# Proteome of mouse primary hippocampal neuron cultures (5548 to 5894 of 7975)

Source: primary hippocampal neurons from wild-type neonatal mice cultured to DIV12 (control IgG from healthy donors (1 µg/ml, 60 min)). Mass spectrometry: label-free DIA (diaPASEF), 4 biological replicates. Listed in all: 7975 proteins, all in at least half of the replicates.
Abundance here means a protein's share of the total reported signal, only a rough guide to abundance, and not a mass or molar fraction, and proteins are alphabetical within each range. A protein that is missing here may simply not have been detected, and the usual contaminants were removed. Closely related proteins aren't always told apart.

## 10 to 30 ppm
Alpha-aminoadipic semialdehyde synthase, mitochondrial (Aass) [Q99K67]
Cholesterol transporter ABCA5 (Abca5) [Q8K448]
ABC-type organic anion transporter ABCA8B (Abca8b) [Q8K440]
Protein ABHD13 (Abhd13) [Q80UX8]
Alpha/beta hydrolase domain-containing protein 17A (Abhd17a) [Q99JW1]
Acetylcholinesterase (Ache) [P21836]
Adenosine deaminase (Ada) [P03958]
Disintegrin and metalloproteinase domain-containing protein 15 (Adam15) [O88839]
Disintegrin and metalloproteinase domain-containing protein 17 (Adam17) [Q9Z0F8]
Actin filament-associated protein 1-like 2 (Afap1l2) [Q5DTU0]
Activator of 90 kDa heat shock protein ATPase homolog 2 (Ahsa2) [Q8N9S3]
A-kinase anchor protein 9 (Akap9) [Q70FJ1]
Nucleic acid dioxygenase ALKBH1 (Alkbh1) [P0CB42]
Probable RNA/DNA demethylase ALKBH6 (Alkbh6) [Q8K2U2]
Ankyrin repeat domain-containing protein 27 (Ankrd27) [Q3UMR0]
Ankyrin repeat domain-containing protein 34B (Ankrd34b) [Q3UUF8]
Serine/threonine-protein phosphatase 6 regulatory ankyrin repeat subunit C (Ankrd52) [Q8BTI7]
Aldehyde oxidase 1 (Aox1) [O54754]
AP-5 complex subunit beta-1 (Ap5b1) [Q3TAP4]
Arf-GAP with Rho-GAP domain, ANK repeat and PH domain-containing protein 1 (Arap1) [Q4LDD4]
Arginase-1 (Arg1) [Q61176]
Rho GTPase-activating protein 17 (Arhgap17) [Q3UIA2]
Rho guanine nucleotide exchange factor 10 (Arhgef10) [Q8C033]
ADP-ribosylation factor-like protein 4C (Arl4c) [P61208]
Beta-arrestin-2 (Arrb2) [Q91YI4]
Activating signal cointegrator 1 complex subunit 1 (Ascc1) [Q9D8Z1]
Activating transcription factor 7-interacting protein 1 (Atf7ip) [Q7TT18]
Ubiquitin-like protein ATG12 (Atg12) [Q9CQY1]
ATP synthase mitochondrial F1 complex assembly factor 2 (Atpaf2) [Q91YY4]
Attractin-like protein 1 (Atrnl1) [Q6A051]
Bcl2-associated agonist of cell death (Bad) [Q61337]
B-cell lymphoma/leukemia 11B (Bcl11b) [Q99PV8]
Biogenesis of lysosome-related organelles complex 1 subunit 2 (Bloc1s2) [Q9CWG9]
Polycomb complex protein BMI-1 (Bmi1) [P25916]
BLOC-1-related complex subunit 8 (Borcs8) [Q9D6Y4]
Membrane protein BRI3 (Bri3) [P28662]
Carbonic anhydrase-related protein 11 (Ca11) [O70354]
Protein CBFA2T3 (Cbfa2t3) [O54972]
E3 ubiquitin-protein ligase CBL-B (Cblb) [Q3TTA7]
E3 SUMO-protein ligase CBX4 (Cbx4) [O55187]
Coiled-coil domain-containing protein 12 (Ccdc12) [Q8R344]
Coiled-coil domain-containing protein 85B (Ccdc85b) [Q6PDY0]
Coiled-coil domain-containing protein 9 (Ccdc9) [Q8VC31]
Cyclin-H (Ccnh) [Q61458]
Cyclin-T1 (Ccnt1) [Q9QWV9]
CD109 antigen (Cd109) [Q8R422]
CD276 antigen (Cd276) [Q8VE98]
CD2 antigen cytoplasmic tail-binding protein 2 (Cd2bp2) [Q9CWK3]
Cadherin-8 (Cdh8) [P97291]
Cadherin-9 (Cdh9) [P70407]
Cyclin-dependent kinase 7 (Cdk7) [Q03147]
Centrosomal protein of 97 kDa (Cep97) [Q9CZ62]
Cilia- and flagella-associated protein 20 (Cfap20) [Q8BTU1]
Complement factor B (Cfb) [P04186]
Rab proteins geranylgeranyltransferase component A 1 (Chm) [Q9QXG2]
Claudin-12 (Cldn12) [Q9ET43]
Claudin domain-containing protein 1 (Cldnd1) [Q9CQX5]
CCR4-NOT transcription complex subunit 4 (Cnot4) [Q8BT14]
Conserved oligomeric Golgi complex subunit 3 (Cog3) [Q8CI04]
Cyclic AMP-responsive element-binding protein 1 (Creb1) [Q01147]
CTD small phosphatase-like protein 2 (Ctdspl2) [Q8BG15]
Cystathionine gamma-lyase (Cth) [Q8VCN5]
CUE domain-containing protein 1 (Cuedc1) [Q8R3V6]
CUE domain-containing protein 2 (Cuedc2) [Q9CXX9]
Copper homeostasis protein cutC homolog (Cutc) [Q9D8X1]
Ubiquitin carboxyl-terminal hydrolase CYLD (Cyld) [Q80TQ2]
DDB1- and CUL4-associated factor 1 (Dcaf1) [Q80TR8]
Epithelial discoidin domain-containing receptor 1 (Ddr1) [Q03146]
ATP-dependent RNA helicase DDX24 (Ddx24) [Q9ESV0]
ATP-dependent RNA helicase DDX25 (Ddx25) [Q9QY15]
Probable ATP-dependent RNA helicase DDX27 (Ddx27) [Q921N6]
GATOR1 complex protein DEPDC5 (Depdc5) [P61460]
Dynein axonemal light chain 1 (Dnal1) [Q05A62]
Deoxynucleotidyltransferase terminal-interacting protein 2 (Dnttip2) [Q8R2M2]
Dolichol kinase (Dolk) [Q8R2Y3]
Protein C-mannosyl-transferase DPY19L1 (Dpy19l1) [A6X919]
Ribonuclease 3 (Drosha) [Q5HZJ0]
Dual specificity protein phosphatase 23 (Dusp23) [Q6NT99]
Cytoplasmic dynein 2 intermediate chain 2 (Dync2i2) [Q5U4F6]
Histone-lysine N-methyltransferase EHMT2 (Ehmt2) [Q9Z148]
Eukaryotic translation initiation factor 1A (Eif1a) [Q60872]
ELMO domain-containing protein 2 (Elmod2) [Q8BGF6]
Cytosolic endo-beta-N-acetylglucosaminidase (Engase) [Q8BX80]
Ectonucleoside triphosphate diphosphohydrolase 4 (Entpd4) [Q9DBT4]
Ephrin type-B receptor 1 (Ephb1) [Q8CBF3]
Ephrin type-B receptor 6 (Ephb6) [O08644]
DNA repair endonuclease XPF (Ercc4) [Q9QZD4]
Steroid hormone receptor ERR1 (Esrra) [O08580]
Exosome complex component RRP46 (Exosc5) [Q9CRA8]
Family with sequence similarity 8, member A1 (Fam8a1) [Q3URQ4]
FAST kinase domain-containing protein 5, mitochondrial (Fastkd5) [Q7TMV3]
F-box only protein 10 (Fbxo10) [Q7TQF2]
F-box only protein 9 (Fbxo9) [Q8BK06]
F-box/WD repeat-containing protein 11 (Fbxw11) [Q5SRY7]
Filamin-C (Flnc) [Q8VHX6]
Forkhead box protein G1 (Foxg1) [Q60987]
GRB2-associated-binding protein 1 (Gab1) [Q9QYY0]
Gamma-aminobutyric acid receptor subunit alpha-4 (Gabra4) [Q9D6F4]
N-acetylgalactosamine kinase (Galk2) [Q68FH4]
Polypeptide N-acetylgalactosaminyltransferase 1 (Galnt1) [O08912]
Glutamyl-tRNA(Gln) amidotransferase subunit B, mitochondrial (Gatb) [Q99JT1]
Grancalcin (Gca) [Q8VC88]
GDP-D-glucose phosphorylase 1 (Gdpgp1) [Q3TLS3]
Gem (Nuclear organelle) associated protein 4 (Gemin4) [Q6P6L6]
Gamma-glutamyl hydrolase (Ggh) [Q9Z0L8]
GRB10-interacting GYF protein 1 (Gigyf1) [Q99MR1]
Glycosyltransferase 8 domain-containing protein 1 (Glt8d1) [Q6NSU3]
Glucosamine-6-phosphate deaminase 1 (Gnpda1) [O88958]
GrpE protein homolog 2, mitochondrial (Grpel2) [O88396]
Glutathione synthetase (Gss) [P51855]
Glutathione S-transferase Mu 7 (Gstm7) [Q80W21]
General transcription factor 3C polypeptide 2 (Gtf3c2) [Q8BL74]
Translation factor Guf1, mitochondrial (Guf1) [Q8C3X4]
GDH/6PGL endoplasmic bifunctional protein (H6pd) [Q8CFX1]
Histone deacetylase 3 (Hdac3) [O88895]
Hdc homolog, cell cycle regulator (Heca) [Q3V1N5]
Methyltransferase HEMK2 (Hemk2) [Q6SKR2]
Protein-S-isoprenylcysteine O-methyltransferase (Icmt) [Q9EQK7]
Insulin-like growth factor-binding protein 2 (Igfbp2) [P47877]
Interferon regulatory factor 2-binding protein 2 (Irf2bp2) [E9Q1P8]
Inositol-3-phosphate synthase 1 (Isyna1) [Q9JHU9]
Inter-alpha-trypsin inhibitor heavy chain H5 (Itih5) [Q8BJD1]
Kinase (Itpkb) [B2RXC2]
Junctional cadherin 5-associated protein (Jcad) [Q5DTX6]
Junction-mediating and -regulatory protein (Jmy) [Q9QXM1]
Calsenilin (Kcnip3) [Q9QXT8]
Potassium voltage-gated channel subfamily KQT member 3 (Kcnq3) [Q8K3F6]
Potassium voltage-gated channel subfamily KQT member 5 (Kcnq5) [Q9JK45]
Keratinocyte-associated transmembrane protein 2 (Kct2) [Q8K201]
Potassium channel tetramerisation domain containing 12b (Kctd12b) [Q8C7J6]
BTB/POZ domain-containing adapter for CUL3-mediated RhoA degradation protein 1 (Kctd13) [Q8BGV7]
BTB/POZ domain-containing protein KCTD3 (Kctd3) [Q8BFX3]
BTB/POZ domain-containing protein KCTD5 (Kctd5) [Q8VC57]
Dyslexia-associated protein KIAA0319 homolog (Kiaa0319) [Q5SZV5]
Kinesin-like protein KIFC2 (Kifc2) [O08672]
Kelch-like protein 18 (Klhl18) [E9Q4F2]
Laminin subunit beta-2 (Lamb2) [Q61292]
La-related protein 7 (Larp7) [Q05CL8]
Delta(14)-sterol reductase LBR (Lbr) [Q3U9G9]
Galectin-8 (Lgals8) [Q9JL15]
Leucine-rich repeat LGI family member 2 (Lgi2) [Q8K4Z0]
LHFPL tetraspan subfamily member 3 protein (Lhfpl3) [Q9CTN8]
LHFPL tetraspan subfamily member 4 protein (Lhfpl4) [Q5U4E0]
Lysosomal acid lipase/cholesteryl ester hydrolase (Lipa) [Q9Z0M5]
Lipoyl amidotransferase LIPT1, mitochondrial (Lipt1) [Q8VCM4]
Phosphatidate phosphatase LPIN1 (Lpin1) [Q91ZP3]
Lipoma-preferred partner homolog (Lpp) [Q8BFW7]
Lipopolysaccharide-responsive and beige-like anchor protein (Lrba) [Q9ESE1]
DISP complex protein LRCH3 (Lrch3) [Q8BVU0]
Leucine-rich repeat-containing protein 14 (Lrrc14) [Q8VC16]
Leucine-rich repeat neuronal protein 3 (Lrrn3) [Q8CBC6]
Leucine-rich repeat transmembrane neuronal protein 4 (Lrrtm4) [Q80XG9]
Leucine-rich repeat and transmembrane domain-containing protein 2 (Lrtm2) [Q8BGX3]
U6 snRNA-associated Sm-like protein LSm6 (Lsm6) [P62313]
Membrane-associated guanylate kinase, WW and PDZ domain-containing protein 3 (Magi3) [Q9EQJ9]
Mitochondrial assembly of ribosomal large subunit protein 1 (Malsu1) [Q9CWV0]
Mitogen-activated protein kinase kinase kinase 10 (Map3k10) [Q66L42]
Mitogen-activated protein kinase kinase kinase 20 (Map3k20) [Q9ESL4]
Mitogen-activated protein kinase 14 (Mapk14) [P47811]
C-Jun-amino-terminal kinase-interacting protein 2 (Mapk8ip2) [Q9ERE9]
Myc-associated zinc finger protein (Maz) [P56671]
Methyl-CpG-binding domain protein 2 (Mbd2) [Q9Z2E1]
7SK snRNA methylphosphate capping enzyme (Mepce) [Q8K3A9]
N(6)-adenosine-methyltransferase catalytic subunit METTL3 (Mettl3) [Q8C3P7]
Major facilitator superfamily domain-containing protein 6 (Mfsd6) [Q8CBH5]
MICAL-like protein 1 (Micall1) [Q8BGT6]
Ubiquitin carboxyl-terminal hydrolase MINDY-2 (Mindy2) [Q6PDI6]
Vacuolar fusion protein MON1 homolog B (Mon1b) [Q8BMQ8]
rRNA methyltransferase 1, mitochondrial (Mrm1) [Q99J25]
Myocardin-related transcription factor A (Mrtfa) [Q8K4J6]
RNA-binding protein Musashi homolog 1 (Msi1) [Q61474]
Phosphatidylinositol-3,5-bisphosphate 3-phosphatase MTMR14 (Mtmr14) [Q8VEL2]
Phosphatidylinositol-3,5-bisphosphate 3-phosphatase MTMR4 (Mtmr4) [Q91XS1]
Methionine synthase (Mtr) [A6H5Y3]
Mitotic-spindle organizing protein 1 (Mzt1) [Q8BUR9]
N-acylethanolamine-hydrolyzing acid amidase (Naaa) [Q9D7V9]
Nucleosome assembly protein 1-like 2 (Nap1l2) [P51860]
RNA cytidine acetyltransferase (Nat10) [Q8K224]
Condensin complex subunit 1 (Ncapd2) [Q8K2Z4]
Nuclear cap-binding protein subunit 3 (Ncbp3) [Q8BZR9]
SH2/SH3 adapter protein Nck1 (Nck1) [Q99M51]
Negative elongation factor A (Nelfa) [Q8BG30]
Negative elongation factor D (Nelfcd) [Q922L6]
60S ribosome subunit biogenesis protein NIP7 homolog (Nip7) [Q9CXK8]
NF-kappa-B-repressing factor (Nkrf) [Q8BY02]
Nucleoside diphosphate kinase homolog 7 (Nme7) [Q9QXL8]
Nucleolar protein 4-like (Nol4l) [Q6DIB4]
Nucleolar protein 6 (Nol6) [Q8R5K4]
H/ACA ribonucleoprotein complex subunit 3 (Nop10) [Q9CQS2]
Probable aminopeptidase NPEPL1 (Npepl1) [Q6NSR8]
GATOR1 complex protein NPRL2 (Nprl2) [Q9WUE4]
Neuronal pentraxin-2 (Nptx2) [O70340]
Histone-lysine N-methyltransferase NSD3 (Nsd3) [Q6P2L6]
Nucleoporin NUP188 (Nup188) [Q6ZQH8]
Nuclear valosin-containing protein-like (Nvl) [Q9DBY8]
Neurexophilin-1 (Nxph1) [Q61200]
Neuronal tyrosine-phosphorylated phosphoinositide-3-kinase adapter 2 (Nyap2) [Q8BM65]
Oligophrenin-1 (Ophn1) [Q99J31]
Oxysterol-binding protein (Osbpl7) [A2A716]
Transmembrane prolyl 4-hydroxylase (P4htm) [Q8BG58]
Serine/threonine-protein kinase PAK 4 (Pak4) [Q8BTW9]
Progestin and adipoQ receptor family member 4 (Paqr4) [Q9JJE4]
PAX-interacting protein 1 (Paxip1) [Q6NZQ4]
Protocadherin beta 10 (Pcdhb10) [Q91VE5]
Protocadherin beta-6 (Pcdhb6) [Q91XZ4]
Protocadherin gamma A12 (Pcdhga12) [Q91XY7]
Pecanex-like protein 3 (Pcnx3) [Q8VI59]
Phosducin-like protein (Pdcl) [Q9DBX2]
Phosphodiesterase (Pde4b) [B1AWC9]
PDZ and LIM domain protein 1 (Pdlim1) [O70400]
Peroxisome assembly protein 26 (Pex26) [Q8BGI5]
Geranylgeranyl transferase type-1 subunit beta (Pggt1b) [Q8BUY9]
PHD finger protein 20-like protein 1 (Phf20l1) [Q8CCJ9]
PHD finger protein 3 (Phf3) [B2RQG2]
Procollagen-lysine,2-oxoglutarate 5-dioxygenase 1 (Plod1) [Q9R0E2]
Procollagen-lysine,2-oxoglutarate 5-dioxygenase 2 (Plod2) [Q9R0B9]
Proteolipid protein 2 (Plp2) [Q9R1Q7]
Paraneoplastic antigen Ma2 homolog (Pnma2) [Q8BHK0]
Pogo transposable element with ZNF domain (Pogz) [Q8BZH4]
DNA polymerase delta catalytic subunit (Pold1) [P52431]
DNA-directed RNA polymerases I, II, and III subunit RPABC1 (Polr2e) [Q80UW8]
Protein O-linked-mannose beta-1,2-N-acetylglucosaminyltransferase 1 (Pomgnt1) [Q91X88]
Inositol hexakisphosphate and diphosphoinositol-pentakisphosphate kinase 2 (Ppip5k2) [Q6ZQB6]
E3 ubiquitin-protein ligase PPP1R11 (Ppp1r11) [Q8K1L5]
Serine/threonine-protein phosphatase 4 catalytic subunit (Ppp4c) [P97470]
Polyglutamine-binding protein 1 (Pqbp1) [Q91VJ5]
Pre-mRNA-processing factor 39 (Prpf39) [Q8K2Z2]
Proline-rich protein 5 (Prr5) [Q812A5]
PH and SEC7 domain-containing protein 2 (Psd2) [Q6P1I6]
Proteasome assembly chaperone 2 (Psmg2) [Q9EST4]
Proteasome assembly chaperone 4 (Psmg4) [P0C7N9]
Uncharacterized protein FLJ45252 homolog (Q6PIU9)
UPF0598 protein C8orf82 homolog (Q8VE95)
Glutaminyl-peptide cyclotransferase-like protein (Qpctl) [Q8BH73]
Queuine tRNA-ribosyltransferase catalytic subunit 1 (Qtrt1) [Q9JMA2]
Guanine nucleotide exchange factor MSS4 (Rabif) [Q91X96]
Retinoic acid-induced protein 1 (Rai1) [Q61818]
RalA-binding protein 1 (Ralbp1) [Q62172]
Rap guanine nucleotide exchange factor (GEF) 6 (Rapgef6) [Q5NCJ0]
Ras GTPase-activating protein 2 (Rasa2) [P58069]
Reelin (Reln) [Q60841]
Replication factor C subunit 4 (Rfc4) [Q99J62]
Transcription factor RFX3 (Rfx3) [P48381]
Regulator of G-protein signaling 3 (Rgs3) [Q9DC04]
Rapamycin-insensitive companion of mTOR (Rictor) [Q6QI06]
Regulating synaptic membrane exocytosis protein 4 (Rims4) [P60191]
Serine/threonine-protein kinase RIO3 (Riok3) [Q9DBU3]
Ribosomal oxygenase 1 (Riox1) [Q9JJF3]
RING finger protein 150 (Rnf150) [Q5DTZ6]
E3 ubiquitin ligase Rnf157 (Rnf157) [Q3TEL6]
E3 ubiquitin-protein ligase BRE1B (Rnf40) [Q3U319]
RING finger and transmembrane domain-containing protein 2 (Rnft2) [Q3UF64]
Tyrosine-protein kinase transmembrane receptor ROR2 (Ror2) [Q9Z138]
Ribosomal protein S6 kinase beta-1 (Rps6kb1) [Q8BSK8]
Pseudouridylate synthase RPUSD4, mitochondrial (Rpusd4) [Q9CWX4]
Ribosomal RNA processing protein 1 homolog A (Rrp1) [P56183]
RNA polymerase-associated protein RTF1 homolog (Rtf1) [A2AQ19]
Protein S100-A10 (S100a10) [P08207]
Protein SAAL1 (Saal1) [Q9D2C2]
SANT and BTB domain regulator of class switch recombination (Sanbr) [Q68FF0]
SAM and SH3 domain-containing protein 1 (Sash1) [P59808]
Splicing factor, arginine/serine-rich 19 (Scaf1) [Q5U4C3]
SR-related and CTD-associated factor 8 (Scaf8) [Q6DID3]
Selenocysteine lyase (Scly) [Q9JLI6]
Syndecan-2 (Sdc2) [P43407]
Semaphorin-3C (Sema3c) [Q62181]
Splicing factor 3B subunit 4 (Sf3b4) [Q8QZY9]
Sideroflexin-2 (Sfxn2) [Q925N2]
E3 ubiquitin-protein ligase SH3RF3 (Sh3rf3) [Q8C120]
Serine hydroxymethyltransferase, cytosolic (Shmt1) [P50431]
SID1 transmembrane family member 2 (Sidt2) [Q8CIF6]
Paired amphipathic helix protein Sin3a (Sin3a) [Q60520]
Paired amphipathic helix protein Sin3b (Sin3b) [Q62141]
Na(+)/dicarboxylate cotransporter 3 (Slc13a3) [Q91Y63]
Brain mitochondrial carrier protein 1 (Slc25a14) [Q9Z2B2]
Mitochondrial S-adenosylmethionine carrier protein (Slc25a26) [Q5U680]
Solute carrier family 25 member 44 (Slc25a44) [Q8BGF9]
Probable proton-coupled zinc antiporter SLC30A3 (Slc30a3) [P97441]
Proton-coupled amino acid transporter 1 (Slc36a1) [Q8K4D3]
Structural maintenance of chromosomes protein 2 (Smc2) [Q8CG48]
Nonsense-mediated mRNA decay factor SMG5 (Smg5) [Q6ZPY2]
Nonsense-mediated mRNA decay factor SMG8 (Smg8) [Q8VE18]
Ankyrin repeat domain-containing protein SOWAHC (Sowahc) [Q8C0J6]
Transcription factor SOX-2 (Sox2) [P48432]
Spermatogenesis-associated protein 2 (Spata2) [Q8K004]
Stomatin-like protein 1 (Stoml1) [Q8CI66]
Syntaxin-4 (Stx4) [P70452]
Syntaxin-5 (Stx5) [Q8K1E0]
Surfeit locus protein 1 (Surf1) [P09925]
SWISS-PROT:P19013 [CON3]
SWISS-PROT:P20930 [CON210]
Synaptotagmin-13 (Syt13) [Q9EQT6]
Transcriptional adapter 1 (Tada1) [Q99LM9]
Transcription initiation factor TFIID subunit 12 (Taf12) [Q8VE65]
TAF6-like RNA polymerase II p300/CBP-associated factor-associated factor 65 kDa subunit 6L (Taf6l) [Q8R2K4]
Transcription initiation factor TFIID subunit 9 (Taf9) [Q8VI33]
RISC-loading complex subunit TARBP2 (Tarbp2) [P97473]
Protein TASOR (Tasor) [Q69ZR9]
Serine/threonine-protein kinase TBK1 (Tbk1) [Q9WUN2]
Tyrosyl-DNA phosphodiesterase 1 (Tdp1) [Q8BJ37]
Tudor domain-containing protein 3 (Tdrd3) [Q91W18]
tRNA (guanine(6)-N(2))-methyltransferase THUMP3 (Thumpd3) [P97770]
Translation machinery-associated protein 7 (Tma7) [Q8K003]
Transmembrane and coiled-coil domain protein 3 (Tmcc3) [Q8R310]
Transmembrane protein 120A (Tmem120a) [Q8C1E7]
Transmembrane protein 237 (Tmem237) [Q3V0J1]
Transmembrane protein 263 (Tmem263) [Q9DAM7]
Transmembrane protein 267 (Tmem267) [Q8VDR5]
Trimeric intracellular cation channel type A (Tmem38a) [Q3TMP8]
Transmembrane protein 59 (Tmem59) [Q9QY73]
Trinucleotide repeat-containing gene 6C protein (Tnrc6c) [Q3UHC0]
E3 ubiquitin/ISG15 ligase TRIM25 (Trim25) [Q61510]
tRNA (guanine(37)-N(1))-methyltransferase (Trmt5) [Q9D0C4]
Tetraspanin-14 (Tspan14) [Q8QZY6]
Tetratricopeptide repeat protein 17 (Ttc17) [E9PVB5]
TELO2-interacting protein 1 homolog (Tti1) [Q91V83]
Gamma-tubulin complex component 6 (Tubgcp6) [G5E8P0]
Tumor suppressor candidate gene 1 protein homolog (Tusc1) [Q673H1]
Tumor suppressor candidate 2 (Tusc2) [Q9WVF8]
UDP-glucose glycoprotein glucosyltransferase 2 (Uggt2) [E9Q4X2]
Serine/threonine-protein kinase Kist (Uhmk1) [P97343]
Unconventional prefoldin RPB5 interactor (Uri1) [Q3TLD5]
Vesicle transport protein USE1 (Use1) [Q9CQ56]
Ubiquitin carboxyl-terminal hydrolase 12 (Usp12) [Q9D9M2]
Ubiquitin carboxyl-terminal hydrolase 33 (Usp33) [Q8R5K2]
Ubiquitin carboxyl-terminal hydrolase 48 (Usp48) [Q3V0C5]
UV radiation resistance-associated protein (Uvrag) [Q8K245]
WW domain-containing adapter protein with coiled-coil (Wac) [Q924H7]
Protein Wnt-5a (Wnt5a) [P22725]
Protein WWC2 (Wwc2) [Q6NXJ0]
XK-related protein 6 (Xkr6) [E9Q6C8]
Exportin-4 (Xpo4) [Q9ESJ0]
Transcriptional repressor protein YY1 (Yy1) [Q00899]
Zinc finger CCCH domain-containing protein 11A (Zc3h11a) [Q6NZF1]
Zinc finger CCCH domain-containing protein 18 (Zc3h18) [Q0P678]
Palmitoyltransferase ZDHHC2 (Zdhhc2) [P59267]
Palmitoyltransferase ZDHHC21 (Zdhhc21) [Q9D270]
AN1-type zinc finger protein 5 (Zfand5) [O88878]
Abscission/NoCut checkpoint regulator (Zfyve19) [Q9DAZ9]
Zinc fingers and homeoboxes protein 2 (Zhx2) [Q8C0C0]
Zinc finger MYM-type protein 3 (Zmym3) [Q9JLM4]
Zinc finger protein 330 (Znf330) [Q922H9]
Zinc finger protein 462 (Znf462) [B1AWL2]
Zinc finger protein 532 (Znf532) [Q6NXK2]
Zinc finger protein 592 (Znf592) [Q8BHZ4]
NFX1-type zinc finger-containing protein 1 (Znfx1) [Q8R151]
U2 small nuclear ribonucleoprotein auxiliary factor 35 kDa subunit-related protein 2-like (Zrsr2-ps1) [Q64707]